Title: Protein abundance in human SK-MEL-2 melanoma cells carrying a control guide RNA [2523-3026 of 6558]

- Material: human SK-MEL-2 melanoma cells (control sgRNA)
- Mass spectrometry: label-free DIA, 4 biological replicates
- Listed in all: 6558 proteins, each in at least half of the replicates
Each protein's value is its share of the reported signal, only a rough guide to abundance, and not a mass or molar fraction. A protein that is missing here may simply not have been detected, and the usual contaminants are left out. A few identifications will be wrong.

2523. CWC15  51 ppm
2524. CYBC1  51 ppm
2525. MRPS9  51 ppm
2526. SMG1  51 ppm
2527. TMEM245  51 ppm
2528. MTPAP  51 ppm
2529. ITPK1  51 ppm
2530. METTL2B  51 ppm
2531. DGUOK  51 ppm
2532. CMC2  51 ppm
2533. PPP1R10  51 ppm
2534. UBE2D1  51 ppm
2535. OSTC  51 ppm
2536. LACTB2  51 ppm
2537. EPS15L1  51 ppm
2538. RPS6KA3  51 ppm
2539. TRIP13  51 ppm
2540. COPS7A  51 ppm
2541. CHAMP1  51 ppm
2542. ZNF787  51 ppm
2543. ABCD1  51 ppm
2544. SLC25A6  51 ppm
2545. HMGN5  51 ppm
2546. POLR2C  51 ppm
2547. GMPPA  51 ppm
2548. SPNS1  51 ppm
2549. CLNS1A  51 ppm
2550. SH3GLB2  51 ppm
2551. TNFAIP2  50 ppm
2552. DUSP12  50 ppm
2553. RAB24  50 ppm
2554. LYPLAL1  50 ppm
2555. MAN2A1  50 ppm
2556. DCUN1D5  50 ppm
2557. CFDP1  50 ppm
2558. SLC12A2  50 ppm
2559. LATS1  50 ppm
2560. TRMT1  50 ppm
2561. CCDC25  50 ppm
2562. NECAP2  50 ppm
2563. PPP1R7  50 ppm
2564. DIP2B  50 ppm
2565. OXCT1  50 ppm
2566. PWP1  50 ppm
2567. RNF14  50 ppm
2568. GADD45GIP1  50 ppm
2569. TNPO3  50 ppm
2570. TSEN15  50 ppm
2571. NFU1  50 ppm
2572. TATDN1  50 ppm
2573. SAMHD1  50 ppm
2574. LRWD1  50 ppm
2575. FHOD1  50 ppm
2576. CADM1  50 ppm
2577. UBQLN2  50 ppm
2578. STX18  50 ppm
2579. MAFF  50 ppm
2580. HLA-G  50 ppm, detected in 3 of 4
2581. CDC16  50 ppm
2582. OSBP  50 ppm
2583. AKAP9  50 ppm
2584. CCDC12  50 ppm
2585. TPP1  50 ppm
2586. MDN1  50 ppm
2587. KCMF1  50 ppm
2588. MRPL3  50 ppm
2589. CEMIP2  49 ppm
2590. ASPSCR1  49 ppm
2591. MSMO1  49 ppm
2592. RWDD1  49 ppm
2593. AKAP10  49 ppm
2594. THOC1  49 ppm
2595. KDM5C  49 ppm
2596. ANKRD17/ANKHD1  49 ppm
2597. MEPCE  49 ppm
2598. NECAP1  49 ppm
2599. SKIC3  49 ppm
2600. ALG8  49 ppm
2601. MPHOSPH10  49 ppm
2602. DOCK7  49 ppm
2603. ZFAND1  49 ppm
2604. SH3GLB1  49 ppm
2605. TIMM17B  49 ppm
2606. METTL16  49 ppm
2607. GNPDA2  49 ppm
2608. RPF1  49 ppm
2609. STRN  49 ppm
2610. MRPS35  49 ppm
2611. WDR46  49 ppm
2612. RBM42  49 ppm
2613. RBMXL1  49 ppm
2614. RUSF1  49 ppm
2615. ASH2L  48 ppm
2616. NELFE  48 ppm
2617. CEP78  48 ppm
2618. SRP19  48 ppm
2619. RBM15  48 ppm
2620. MDC1  48 ppm
2621. SCAF4  48 ppm
2622. TLE1  48 ppm
2623. XRCC4  48 ppm
2624. GBE1  48 ppm
2625. LSM1  48 ppm
2626. CPSF1  48 ppm
2627. BUD31  48 ppm
2628. SELENOT  48 ppm
2629. TIMMDC1  48 ppm
2630. MRPS30  48 ppm
2631. DDX49  48 ppm
2632. MAP1S  48 ppm
2633. FTO  48 ppm
2634. ITSN2  48 ppm
2635. ABHD11  48 ppm
2636. RTF2  48 ppm
2637. NFIB/NFIC  48 ppm
2638. NFKB2  48 ppm
2639. PTGR3  48 ppm
2640. DCUN1D1  48 ppm
2641. OVCA2  48 ppm
2642. EXOSC8  48 ppm
2643. POFUT1  48 ppm
2644. SUN2  48 ppm
2645. XAB2  48 ppm
2646. TRIM21  48 ppm
2647. KIF4A  48 ppm
2648. ROCK2  48 ppm
2649. FLOT1  48 ppm
2650. GSTZ1  48 ppm
2651. HELZ  48 ppm
2652. NDUFS4  48 ppm
2653. SIRT5  48 ppm
2654. GTSF1  47 ppm
2655. NUP210  47 ppm
2656. TRAPPC2L  47 ppm
2657. SAAL1  47 ppm
2658. CDC27  47 ppm
2659. SMARCC2  47 ppm
2660. INPP5F  47 ppm
2661. GTF2H1  47 ppm
2662. SEC24A  47 ppm
2663. COX20  47 ppm
2664. PDHX  47 ppm
2665. SAP30BP  47 ppm
2666. HSDL1  47 ppm
2667. GRPEL2  47 ppm
2668. MICAL1  47 ppm
2669. MSRA  47 ppm
2670. PRIM1  47 ppm
2671. INPP4B  47 ppm
2672. C19orf53  47 ppm
2673. CNPY3  47 ppm
2674. TSPAN4  47 ppm
2675. GINS1  47 ppm
2676. RIC8A  47 ppm
2677. PPIL2  47 ppm
2678. SRPK1  47 ppm
2679. FN1  47 ppm
2680. EMC3  47 ppm
2681. MRPL30  47 ppm
2682. TP53BP1  47 ppm
2683. MCCC1  47 ppm
2684. IKBKG  47 ppm
2685. TRMT5  47 ppm
2686. DSCC1  47 ppm
2687. EIF4E2  47 ppm
2688. HGH1  47 ppm
2689. TUBB4A  47 ppm
2690. PACSIN3  47 ppm
2691. UTP14A  46 ppm
2692. MBD2  46 ppm
2693. MAIP1  46 ppm
2694. FN3KRP  46 ppm
2695. CUTC  46 ppm
2696. VPS16  46 ppm
2697. MRPS33  46 ppm
2698. TPMT  46 ppm
2699. GPKOW  46 ppm
2700. GLUD2  46 ppm
2701. PPP4R3B/PPP4R3A  46 ppm
2702. MOB2  46 ppm
2703. GPAA1  46 ppm
2704. FBXO22  46 ppm
2705. RAP1A  46 ppm
2706. TEX10  46 ppm
2707. NDUFB5  46 ppm
2708. TIMM21  46 ppm
2709. GIGYF2  46 ppm
2710. ATAD3B  46 ppm
2711. USP22  46 ppm
2712. CELF2  46 ppm
2713. SLC38A1  46 ppm
2714. VPS11  46 ppm
2715. TIMM10  46 ppm
2716. ATG3  46 ppm
2717. AGAP3  46 ppm
2718. CUSTOS  46 ppm
2719. TTI1  46 ppm
2720. GCDH  46 ppm
2721. MRPL15  46 ppm
2722. CHMP1B  46 ppm
2723. TAX1BP3  46 ppm
2724. MMUT  46 ppm
2725. NOL10  46 ppm
2726. HIRIP3  46 ppm
2727. MFGE8  46 ppm
2728. PRCP  46 ppm
2729. TMED8  46 ppm
2730. DUSP4  46 ppm
2731. GOLGA2  46 ppm
2732. USP19  46 ppm
2733. TPP2  45 ppm
2734. FYCO1  45 ppm
2735. MRPS12  45 ppm
2736. KDSR  45 ppm
2737. MRPL21  45 ppm
2738. MRPL58  45 ppm
2739. IBA57  45 ppm
2740. SLC25A17  45 ppm
2741. BRAT1  45 ppm
2742. TAP1  45 ppm
2743. PRXL2A  45 ppm
2744. DHX38  45 ppm
2745. MAGEB3/MAGEC1/MAGEA10  45 ppm
2746. ZNF593  45 ppm
2747. RIOX2  45 ppm
2748. PIKFYVE  45 ppm
2749. PLBD2  45 ppm
2750. TK1  45 ppm
2751. FBXL18  45 ppm
2752. H2AC4/H2AC25  45 ppm
2753. EMC6  45 ppm
2754. TMEM106B  45 ppm
2755. ERAL1  45 ppm
2756. SAP130  45 ppm
2757. MVK  45 ppm
2758. RNF40  45 ppm
2759. ZFYVE16  45 ppm
2760. TJP1  45 ppm
2761. FCF1  45 ppm
2762. NIPSNAP2  45 ppm
2763. UTP11  45 ppm
2764. DTX3L  45 ppm
2765. CD58  45 ppm
2766. BRD4  45 ppm
2767. MVP  45 ppm
2768. CDK9  44 ppm
2769. MRPL27  44 ppm
2770. SLK  44 ppm
2771. MPP1  44 ppm
2772. THUMPD3  44 ppm
2773. GTPBP1  44 ppm
2774. RAD18  44 ppm
2775. OSBPL9  44 ppm
2776. UFL1  44 ppm
2777. SUMO2  44 ppm
2778. CTSL  44 ppm
2779. CD99  44 ppm
2780. OSTM1  44 ppm
2781. SLX9  44 ppm
2782. NSUN4  44 ppm
2783. PCYT2  44 ppm
2784. ISY1  44 ppm
2785. NEDD4L  44 ppm
2786. AHCTF1  44 ppm
2787. LYRM7  44 ppm
2788. RAB22A  44 ppm
2789. AFG2B  44 ppm
2790. RMDN3  44 ppm
2791. PNKP  44 ppm
2792. DHX37  44 ppm
2793. SGF29  44 ppm
2794. ALDH6A1  44 ppm
2795. GPX1  44 ppm
2796. SNRPE  44 ppm
2797. ALG5  44 ppm
2798. SNX4  44 ppm
2799. HOOK3  44 ppm
2800. EI24  44 ppm
2801. NUCB2  44 ppm
2802. RAB5B  44 ppm
2803. DPP9  44 ppm
2804. ITGB3  44 ppm
2805. CHAF1B  44 ppm
2806. L2HGDH  44 ppm
2807. C9orf78  44 ppm
2808. TRNT1  44 ppm
2809. POLR3C  44 ppm
2810. EMC7  44 ppm
2811. MACROD1  44 ppm
2812. DDAH2  44 ppm
2813. JARID2  43 ppm
2814. METTL9  43 ppm
2815. WASHC2A/WASHC2C  43 ppm
2816. ELP1  43 ppm
2817. THOC3  43 ppm
2818. PUM1/PUM2  43 ppm
2819. DNAJC3  43 ppm
2820. ARHGAP5  43 ppm
2821. SLC33A1  43 ppm
2822. PYCR3  43 ppm
2823. PPP1R18  43 ppm
2824. POLA2  43 ppm
2825. SDAD1  43 ppm
2826. RBM27  43 ppm
2827. AKT1  43 ppm
2828. ARIH1  43 ppm
2829. FASTKD5  43 ppm
2830. BPTF  43 ppm
2831. KIF11  43 ppm
2832. ENDOD1  43 ppm
2833. ZNF512B  43 ppm
2834. KGD4  43 ppm
2835. MMGT1  43 ppm
2836. WDR6  43 ppm
2837. PPWD1  43 ppm
2838. RBM7  43 ppm
2839. LDB1  43 ppm, detected in 3 of 4
2840. CD2AP  43 ppm
2841. POLR2D  43 ppm
2842. DIDO1  43 ppm
2843. UBE2R2  43 ppm
2844. NUP58  43 ppm
2845. CREB1/ATF1  43 ppm
2846. NOA1  43 ppm
2847. MAGEA10  43 ppm
2848. OTUD7B  43 ppm
2849. APPL1  43 ppm
2850. WDHD1  42 ppm
2851. MACF1  42 ppm
2852. HMCES  42 ppm
2853. DPF2  42 ppm
2854. CYSTM1  42 ppm
2855. GOLGA3  42 ppm
2856. TRAF2  42 ppm
2857. RAB12  42 ppm
2858. NIF3L1  42 ppm
2859. NAA25  42 ppm
2860. SMN1  42 ppm
2861. EIF4EBP1  42 ppm
2862. CGGBP1  42 ppm
2863. PTER  42 ppm
2864. TIMELESS  42 ppm
2865. UQCC1  42 ppm
2866. UCK1  42 ppm
2867. PPM1A  42 ppm
2868. MRPL20  42 ppm
2869. CRNKL1  42 ppm
2870. PDCL3  42 ppm
2871. CDC20  42 ppm
2872. AAR2  42 ppm
2873. DCUN1D4/DCUN1D5  42 ppm
2874. NOM1  42 ppm
2875. SCAMP2  42 ppm
2876. PRAME  42 ppm
2877. GPD1L  42 ppm
2878. SMARCAD1  42 ppm
2879. UTP6  42 ppm
2880. MATN2  42 ppm
2881. RBM26/RBM27  42 ppm
2882. RFC1  42 ppm
2883. PIEZO1  42 ppm
2884. TRMT6  42 ppm
2885. HIBCH  41 ppm
2886. KPNA1  41 ppm
2887. NGDN  41 ppm
2888. CCN2  41 ppm
2889. WASH3P/WASH2P  41 ppm
2890. ATP6V0A2  41 ppm
2891. TFIP11  41 ppm
2892. MIEF1  41 ppm
2893. LSM14A  41 ppm
2894. RACGAP1  41 ppm
2895. PTGR1  41 ppm
2896. RAB23  41 ppm
2897. RING1  41 ppm
2898. SERINC1  41 ppm
2899. RNF2  41 ppm
2900. LIN28B  41 ppm
2901. NKIRAS1  41 ppm
2902. SNX18  41 ppm
2903. PRIM2  41 ppm
2904. UCHL3  41 ppm
2905. DDX50  41 ppm
2906. WDR26  41 ppm
2907. UVRAG  41 ppm
2908. INTS6  41 ppm
2909. ARMC1  41 ppm
2910. CDC45  41 ppm
2911. CTDP1  41 ppm
2912. KCT2  41 ppm
2913. FHIP2A  41 ppm
2914. MRPS25  41 ppm
2915. YTHDC1  41 ppm
2916. PLK1  41 ppm
2917. SYVN1  40 ppm
2918. RAB3GAP1  40 ppm
2919. NELFCD  40 ppm
2920. MLF2  40 ppm
2921. FLAD1  40 ppm
2922. LAGE3  40 ppm
2923. ATP6AP2  40 ppm
2924. NIBAN1  40 ppm
2925. DPAGT1  40 ppm
2926. NUFIP2  40 ppm
2927. SLC27A4  40 ppm
2928. GTF2A2  40 ppm
2929. ARFGEF2  40 ppm
2930. PIP4K2C  40 ppm
2931. TMEM87A  40 ppm
2932. ZNHIT2  40 ppm
2933. GPX4  40 ppm
2934. FSCN1  40 ppm
2935. LAMTOR5  40 ppm
2936. ZNF330  40 ppm
2937. DCTN4  40 ppm
2938. DDX51  40 ppm
2939. HTATSF1  40 ppm
2940. NCAPD3  40 ppm
2941. SEC24B  40 ppm
2942. NRM  40 ppm
2943. FUNDC2  40 ppm
2944. TXNL4A  40 ppm
2945. YIPF5  40 ppm
2946. SMARCD1  40 ppm
2947. PPP2R5D  40 ppm
2948. SNX9  40 ppm
2949. ADK  40 ppm
2950. TYK2  40 ppm
2951. CHD7  40 ppm
2952. ASF1A  40 ppm
2953. FECH  40 ppm
2954. VMP1  39 ppm
2955. TGOLN2  39 ppm
2956. KLHDC4  39 ppm
2957. RNF126  39 ppm
2958. L3HYPDH  39 ppm
2959. MCC  39 ppm
2960. CCNH  39 ppm
2961. DDI2  39 ppm
2962. ACYP1  39 ppm
2963. CGNL1  39 ppm
2964. PTRHD1  39 ppm
2965. NFYB  39 ppm
2966. RIOX1  39 ppm
2967. CAMK4  39 ppm
2968. NUBP2  39 ppm
2969. ATG16L1  39 ppm
2970. GMPR  39 ppm
2971. NGLY1  39 ppm
2972. AKAP8L  39 ppm
2973. IAH1  39 ppm
2974. TRAK2  39 ppm
2975. SLC25A20  39 ppm
2976. UTP25  39 ppm
2977. PATL1  39 ppm
2978. GMNN  39 ppm
2979. NT5DC3  39 ppm
2980. MITF  39 ppm
2981. UBE2H  39 ppm
2982. OGFOD3  39 ppm
2983. MRPS18C  39 ppm
2984. PELO  39 ppm
2985. CDC34  39 ppm
2986. FKBP10  39 ppm
2987. VMA12  39 ppm
2988. HDAC3  39 ppm
2989. TIMM22  39 ppm
2990. ITPR3  39 ppm
2991. FMR1  39 ppm
2992. MCRIP1  39 ppm
2993. DHODH  39 ppm
2994. UBE3C  39 ppm
2995. MACO1  39 ppm
2996. KCNK10  39 ppm
2997. HSPA13  39 ppm
2998. POGZ  39 ppm
2999. RAPH1  39 ppm
3000. SUPV3L1  39 ppm
3001. INCENP  39 ppm
3002. CDK5RAP2  39 ppm
3003. VPS28  39 ppm
3004. SMAP1  39 ppm
3005. RPP38  39 ppm
3006. DCTD  39 ppm
3007. ST3GAL4  39 ppm
3008. LAMA3  39 ppm, detected in 3 of 4
3009. WDR33  39 ppm
3010. CDC40  39 ppm
3011. AGL  39 ppm
3012. ERGIC3  39 ppm
3013. CSNK1E  39 ppm
3014. SART3  38 ppm
3015. CNOT10  38 ppm
3016. DBN1  38 ppm
3017. DIS3L2  38 ppm
3018. UBE4B  38 ppm
3019. CAB39  38 ppm
3020. PACS1  38 ppm
3021. SLC39A14  38 ppm
3022. FAM91A1  38 ppm
3023. ABHD12  38 ppm
3024. PPP4R3A  38 ppm
3025. PLEKHF2  38 ppm
3026. DCTN5  38 ppm